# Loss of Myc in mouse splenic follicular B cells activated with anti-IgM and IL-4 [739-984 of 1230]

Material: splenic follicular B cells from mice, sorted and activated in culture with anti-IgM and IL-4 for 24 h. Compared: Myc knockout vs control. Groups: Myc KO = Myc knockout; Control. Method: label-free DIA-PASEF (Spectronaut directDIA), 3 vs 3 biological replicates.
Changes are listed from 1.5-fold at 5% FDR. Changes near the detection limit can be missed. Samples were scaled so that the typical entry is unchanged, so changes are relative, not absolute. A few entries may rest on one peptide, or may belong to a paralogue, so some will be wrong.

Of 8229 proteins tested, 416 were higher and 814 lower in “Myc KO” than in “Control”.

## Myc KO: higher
- H2-Q7 (H-2 class I histocompatibility antigen, Q7 alpha chain); 1.6x
- Wdr81 (WD repeat-containing protein 81); 1.6x
- Cxcr4 (C-X-C chemokine receptor type 4); 1.6x
- Tnfaip8 (Tumor necrosis factor alpha-induced protein 8); 1.6x
- Sun2 (SUN domain-containing protein 2); 1.6x
- Gstk1 (Glutathione S-transferase kappa 1); 1.6x
- Nlrx1 (NLR family member X1); 1.6x
- Nbeal1 (E9Neurobeachin like 1); 1.6x
- Prps2 (Ribose-phosphate pyrophosphokinase 2); 1.6x
- Pea15 (Astrocytic phosphoprotein PEA-15); 1.6x
- Cnih4 (Protein cornichon homolog 4); 1.6x
- Marcks (Myristoylated alanine-rich C-kinase substrate); 1.6x
- Rasgrp2 (RAS guanyl-releasing protein 2); 1.6x
- H2-Q8 (H-2 class I histocompatibility antigen, Q8 alpha chain); 1.6x
- C2cd3 (C2 domain-containing protein 3); 1.6x
- Cyba (Cytochrome b-245 light chain); 1.6x
- Utp23 (rRNA-processing protein UTP23 homolog); 1.6x
- Mbnl1 (Muscleblind-like protein 1); 1.6x
- Cdk8 (Cyclin-dependent kinase 8); 1.6x
- Creld1 (Protein disulfide isomerase Creld1); 1.6x
- Srsf6 (Serine/arginine-rich splicing factor 6); 1.6x
- Jade2 (E3 ubiquitin-protein ligase Jade-2); 1.6x
- Kctd12 (BTB/POZ domain-containing protein KCTD12); 1.6x
- Sgsh (Q3N-sulfoglucosamine sulfohydrolase); 1.6x
- Sdhd (Succinate dehydrogenase [ubiquinone] cytochrome b small subunit, mitochondrial); 1.6x
- Cmtr1 (Cap-specific mRNA (nucleoside-2'-O-)-methyltransferase 1); 1.6x
- Dennd6a (Protein DENND6A); 1.6x
- Pgap1 (GPI inositol-deacylase); 1.6x
- Rfx3 (Transcription factor RFX3); 1.6x
- Rps29 (Small ribosomal subunit protein uS14); 1.6x
- Atp5f1c (ATP synthase F(1) complex subunit gamma, mitochondrial); 1.6x
- Hexa (Beta-hexosaminidase subunit alpha); 1.6x
- Abcd3 (ATP-binding cassette sub-family D member 3); 1.6x
- Ppp6r2 (Serine/threonine-protein phosphatase 6 regulatory subunit 2); 1.6x
- Mapk8ip3 (C-Jun-amino-terminal kinase-interacting protein 3); 1.6x
- Hsd17b11 (Estradiol 17-beta-dehydrogenase 11); 1.6x
- Trp53i11 (Tumor protein p53-inducible protein 11); 1.6x
- Cnrip1 (CB1 cannabinoid receptor-interacting protein 1); 1.6x
- Lman2 (Vesicular integral-membrane protein VIP36); 1.6x
- Man2a2 (Alpha-mannosidase 2x); 1.6x
- Poc1a (POC1 centriolar protein homolog A); 1.6x
- Trex1 (Three-prime repair exonuclease 1); 1.6x
- Taf11 (Transcription initiation factor TFIID subunit 11); 1.6x
- Kbtbd11 (Kelch repeat and BTB domain-containing protein 11); 1.5x
- Ptdss2 (Phosphatidylserine synthase 2); 1.5x
- Prkaca (cAMP-dependent protein kinase catalytic subunit alpha); 1.5x
- Galt (Galactose-1-phosphate uridylyltransferase); 1.5x
- Ehd1 (EH domain-containing protein 1); 1.5x
- Ublcp1 (Ubiquitin-like domain-containing CTD phosphatase 1); 1.5x
- Fam76b (Protein FAM76B); 1.5x
- Tapbp (Tapasin); 1.5x
- Coro1b (Coronin-1B); 1.5x
- Rraga (Ras-related GTP-binding protein A); 1.5x
- Mpv17 (Mitochondrial inner membrane protein Mpv17); 1.5x
- Dgkq (Diacylglycerol kinase theta); 1.5x
- Slc25a53 (A2Solute carrier family 25, member 53); 1.5x
- Rab22a (Ras-related protein Rab-22A); 1.5x
- Ap2m1 (AP-2 complex subunit mu); 1.5x
- Nadk2 (NAD kinase 2, mitochondrial); 1.5x
- B3gnt7 (UDP-GlcNAc:betaGal beta-1,3-N-acetylglucosaminyltransferase 7); 1.5x
- Meaf6 (Chromatin modification-related protein MEAF6); 1.5x
- Smug1 (Single-strand selective monofunctional uracil DNA glycosylase); 1.5x
- Arhgap27 (Rho GTPase-activating protein 27); 1.5x
- Cpsf4 (Cleavage and polyadenylation specificity factor subunit 4); 1.5x
- Kiaa2013 (Uncharacterized protein KIAA2013); 1.5x
- Peak1 (Inactive tyrosine-protein kinase PEAK1); 1.5x
- Lsm6 (U6 snRNA-associated Sm-like protein LSm6); 1.5x
- Cd72 (B-cell differentiation antigen CD72); 1.5x
- Ap5s1 (AP-5 complex subunit sigma-1); 1.5x
- Tespa1 (Protein TESPA1); 1.5x
- Arhgap15 (Rho GTPase-activating protein 15); 1.5x
- Crip1 (Cysteine-rich protein 1); 1.5x
- Ghdc (GH3 domain-containing protein); 1.5x
- Serpinf1 (Pigment epithelium-derived factor); 1.5x
- Rassf3 (Ras association domain-containing protein 3); 1.5x
- Erlin1 (Erlin-1); 1.5x
- Macroh2a1 (Core histone macro-H2A.1); 1.5x
- Cisd2 (CDGSH iron-sulfur domain-containing protein 2); 1.5x
- Stap1 (Signal-transducing adaptor protein 1); 1.5x
- Slc35b3 (Adenosine 3'-phospho 5'-phosphosulfate transporter 2); 1.5x
- Tmem245 (Transmembrane protein 245); 1.5x
- Them6 (Protein THEM6); 1.5x
- Mgst3 (Glutathione S-transferase 3, mitochondrial); 1.5x
- Q9D7E4 (UPF0449 protein C19orf25 homolog); 1.5x
- Gla (Alpha-galactosidase A); 1.5x
- Nadsyn1 (Glutamine-dependent NAD(+) synthetase); 1.5x
- Prkag1 (5'-AMP-activated protein kinase subunit gamma-1); 1.5x
- Cox6a1 (Cytochrome c oxidase subunit 6A1, mitochondrial); 1.5x
- Elovl1 (Very long chain fatty acid elongase 1); 1.5x
- H2ac20 (Histone H2A type 2-C); 1.5x
- Arhgap9 (ArhGAP9); 1.5x
- Mtss1 (Protein MTSS 1); 1.5x
- H2-D1 (H-2 class I histocompatibility antigen, D-B alpha chain); 1.5x
- Ppm1l (Protein phosphatase 1L); 1.5x
- Rab19 (Ras-related protein Rab-19); 1.5x
- Dip2c (B2Dip2c protein); 1.5x
- Praf2 (PRA1 family protein 2); 1.5x
- Hint3 (Adenosine 5'-monophosphoramidase HINT3); 1.5x
- Septin1 (Septin-1); 1.5x
- Sccpdh (Saccharopine dehydrogenase-like oxidoreductase); 1.5x
- Cd55 (Complement decay-accelerating factor, GPI-anchored); 1.5x
- Hmgb2 (High mobility group protein B2); 1.5x
- Gm12250 (Interferon-gamma-inducible GTPase 10); 1.5x
- Ccdc134 (Coiled-coil domain-containing protein 134); 1.5x
- Phf14 (PHD finger protein 14); 1.5x
- Ppp1r18 (Phostensin); 1.5x
- Arhgap17 (Rho GTPase-activating protein 17); 1.5x
- Cept1 (Choline/ethanolaminephosphotransferase 1); 1.5x

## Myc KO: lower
- Rpl38 (Large ribosomal subunit protein eL38); 2x
- Nol11 (Nucleolar protein 11); 2x
- Cfl2 (Cofilin-2); 2x
- Adissp (Adipose-secreted signaling protein); 2x
- Mindy3 (Ubiquitin carboxyl-terminal hydrolase MINDY-3); 2x
- Gpatch3 (G patch domain-containing protein 3); 2x
- Slc1a5 (Neutral amino acid transporter B(0)); 1.9x
- Bend3 (BEN domain-containing protein 3); 1.9x
- Wdr36 (Q3WD repeat domain 36); 1.9x
- Il2rg (Cytokine receptor common subunit gamma); 1.9x
- Gart (Trifunctional purine biosynthetic protein adenosine-3); 1.9x
- Polrmt (DNA-directed RNA polymerase, mitochondrial); 1.9x
- Abca7 (ATP-binding cassette sub-family A member 7); 1.9x
- Chtf18 (Chromosome transmission fidelity protein 18 homolog); 1.9x
- Atf6 (Cyclic AMP-dependent transcription factor ATF-6 alpha); 1.9x
- Slc25a1 (Tricarboxylate transport protein, mitochondrial); 1.9x
- Qsox2 (Sulfhydryl oxidase 2); 1.9x
- Hells (Lymphocyte-specific helicase); 1.9x
- Hs2st1 (Heparan sulfate 2-O-sulfotransferase 1); 1.9x
- Atp13a2 (Polyamine-transporting ATPase 13A2); 1.9x
- Nkrf (NF-kappa-B-repressing factor); 1.9x
- Uchl1 (Ubiquitin carboxyl-terminal hydrolase isozyme L1); 1.9x
- Otud5 (OTU domain-containing protein 5); 1.9x
- Rpf2 (Ribosome production factor 2 homolog); 1.9x
- Taf1a (TATA box-binding protein-associated factor RNA polymerase I subunit A); 1.9x
- Txnrd3 (Thioredoxin reductase 3); 1.9x
- Ncapg (E9Non-SMC condensin I complex, subunit G); 1.9x
- Rmi1 (RecQ-mediated genome instability protein 1); 1.9x
- Acvr1b (Activin receptor type-1B); 1.9x
- Spout1 (28S rRNA (uridine-N(3))-methyltransferase); 1.9x
- Prim2 (DNA primase large subunit); 1.9x
- Mrpl37 (Large ribosomal subunit protein mL37); 1.9x
- Blnk (B-cell linker protein); 1.9x
- Arl6 (ADP-ribosylation factor-like protein 6); 1.9x
- Fars2 (Phenylalanine--tRNA ligase, mitochondrial); 1.9x
- Gemin5 (Gem-associated protein 5); 1.9x
- Polr2f (DNA-directed RNA polymerases I, II, and III subunit RPABC2); 1.9x
- Nop14 (Nucleolar protein 14); 1.9x
- Ankrd26 (Ankyrin repeat domain-containing protein 26); 1.9x
- Kmt5a (N-lysine methyltransferase KMT5A); 1.9x
- Aen (Apoptosis-enhancing nuclease); 1.9x
- Gins3 (DNA replication complex GINS protein PSF3); 1.9x
- Lrrc14 (Leucine-rich repeat-containing protein 14); 1.9x
- Utp15 (U3 small nucleolar RNA-associated protein 15 homolog); 1.9x
- Rpl35a (Large ribosomal subunit protein eL33); 1.9x
- Znhit6 (Box C/D snoRNA protein 1); 1.9x
- Tanc2 (Protein TANC2); 1.9x
- Ampd2 (AMP deaminase 2); 1.9x
- Cdadc1 (Cytidine and dCMP deaminase domain-containing protein 1); 1.9x
- Gtpbp2 (GTP-binding protein 2); 1.9x
- Dut (Deoxyuridine 5'-triphosphate nucleotidohydrolase); 1.9x
- Chpf2 (Q3Hexosyltransferase); 1.9x
- Abcb6 (ATP-binding cassette sub-family B member 6); 1.9x
- Urod (Uroporphyrinogen decarboxylase); 1.8x
- Tst (Thiosulfate sulfurtransferase); 1.8x
- Timm22 (Mitochondrial import inner membrane translocase subunit Tim22); 1.8x
- Pdcl (Phosducin-like protein); 1.8x
- Mvb12a (Multivesicular body subunit 12A); 1.8x
- Timm10b (Mitochondrial import inner membrane translocase subunit Tim10 B); 1.8x
- Pus7 (Pseudouridylate synthase 7 homolog); 1.8x
- St6galnac4 (Alpha-N-acetyl-neuraminyl-2,3-beta-galactosyl-1,3-N-acetyl-galactosaminide alpha-2,6-sialyltransferase); 1.8x
- Tlr1 (Toll-like receptor 1); 1.8x
- Fntb (Protein farnesyltransferase subunit beta); 1.8x
- Fcf1 (rRNA-processing protein FCF1 homolog); 1.8x
- Rpl27a (Large ribosomal subunit protein uL15); 1.8x
- Lyrm2 (LYR motif-containing protein 2); 1.8x
- Heatr1 (G3X9HEAT repeat-containing protein 1); 1.8x
- Nufip1 (FMR1-interacting protein NUFIP1); 1.8x
- Heatr3 (HEAT repeat-containing protein 3); 1.8x
- Med29 (Mediator of RNA polymerase II transcription subunit 29); 1.8x
- Tdg (G/T mismatch-specific thymine DNA glycosylase); 1.8x
- Ppat (Amidophosphoribosyltransferase); 1.8x
- Mdn1 (A2Midasin); 1.8x
- Abcb1b (ATP-dependent translocase ABCB1); 1.8x
- Setd6 (N-lysine methyltransferase SETD6); 1.8x
- Dcaf13 (DDB1- and CUL4-associated factor 13); 1.8x
- Pex1 (Peroxisomal ATPase PEX1); 1.8x
- Rnf168 (E3 ubiquitin-protein ligase RNF168); 1.8x
- Smyd4 (Protein-lysine N-methyltransferase SMYD4); 1.8x
- Impdh2 (Inosine-5'-monophosphate dehydrogenase 2); 1.8x
- Tmc5 (Transmembrane channel-like protein 5); 1.8x
- Snrpd3 (Small nuclear ribonucleoprotein Sm D3); 1.8x
- Pdrg1 (p53 and DNA damage-regulated protein 1); 1.8x
- Mthfr (Methylenetetrahydrofolate reductase (NADPH)); 1.8x
- Nudt19 (Acyl-coenzyme A diphosphatase NUDT19); 1.8x
- Akr1e2 (1,5-anhydro-D-fructose reductase); 1.8x
- Etf1 (Eukaryotic peptide chain release factor subunit 1); 1.8x
- Gstt3 (Glutathione S-transferase theta-3); 1.8x
- Dnaaf2 (Protein kintoun); 1.8x
- Mrpl28 (Large ribosomal subunit protein bL28m); 1.8x
- Surf2 (Surfeit locus protein 2); 1.8x
- Ccne1 (G1/S-specific cyclin-E1); 1.8x
- Ddx27 (Probable ATP-dependent RNA helicase DDX27); 1.8x
- Gnpnat1 (Glucosamine 6-phosphate N-acetyltransferase); 1.8x
- Gid4 (Glucose-induced degradation protein 4 homolog); 1.8x
- Trap1 (Heat shock protein 75 kDa, mitochondrial); 1.8x
- St13 (Hsc70-interacting protein); 1.8x
- Dohh (Deoxyhypusine hydroxylase); 1.8x
- Midn (Midnolin); 1.8x
- Prmt7 (Protein arginine N-methyltransferase 7); 1.8x
- Vta1 (Vacuolar protein sorting-associated protein VTA1 homolog); 1.8x
- Tbl3 (Transducin beta-like protein 3); 1.8x
- Agfg2 (Arf-GAP domain and FG repeat-containing protein 2); 1.8x
- Nip7 (60S ribosome subunit biogenesis protein NIP7 homolog); 1.8x
- Zfyve19 (Abscission/NoCut checkpoint regulator); 1.8x
- Rufy3 (Protein RUFY3); 1.8x
- Vezt (Vezatin); 1.8x
- Mthfd1 (C-1-tetrahydrofolate synthase, cytoplasmic); 1.8x
- Zfyve26 (Zinc finger FYVE domain-containing protein 26); 1.8x
- Pfdn6 (Prefoldin subunit 6); 1.8x
- Aven (Cell death regulator Aven); 1.8x
- Ess2 (Splicing factor ESS-2 homolog); 1.8x
- Surf6 (Surfeit locus protein 6); 1.8x
- Zkscan3 (Zinc finger protein with KRAB and SCAN domains 3); 1.8x
- Slc33a1 (Acetyl-coenzyme A transporter 1); 1.8x
- Tysnd1 (Peroxisomal leader peptide-processing protease); 1.8x
- Cep78 (Centrosomal protein of 78 kDa); 1.8x
- Rrs1 (Ribosome biogenesis regulatory protein homolog); 1.8x
- Tmem135 (Transmembrane protein 135); 1.8x
- Grwd1 (Glutamate-rich WD repeat-containing protein 1); 1.8x
- Polr1a (DNA-directed RNA polymerase I subunit RPA1); 1.8x
- Bicra (BRD4-interacting chromatin-remodeling complex-associated protein); 1.8x
- Dr1 (Protein Dr1); 1.8x
- Trmt1 (tRNA (guanine(26)-N(2))-dimethyltransferase); 1.7x
- Gcsh (Glycine cleavage system H protein, mitochondrial); 1.7x
- Ercc6l (DNA excision repair protein ERCC-6-like); 1.7x
- Slc7a6os (Probable RNA polymerase II nuclear localization protein SLC7A6OS); 1.7x
- Thada (tRNA (32-2'-O)-methyltransferase regulator THADA); 1.7x
- Slc16a1 (Monocarboxylate transporter 1); 1.7x
- Klhdc4 (Kelch domain-containing protein 4); 1.7x
- Naif1 (Nuclear apoptosis-inducing factor 1); 1.7x
- Cad (Multifunctional protein CAD); 1.7x
- Noa1 (Nitric oxide-associated protein 1); 1.7x
- Psmg3 (Proteasome assembly chaperone 3); 1.7x
- Agpat1 (1-acyl-sn-glycerol-3-phosphate acyltransferase alpha); 1.7x
- Ttc27 (Tetratricopeptide repeat protein 27); 1.7x
- Mak16 (Protein MAK16 homolog); 1.7x
- Rnf13 (E3 ubiquitin-protein ligase RNF13); 1.7x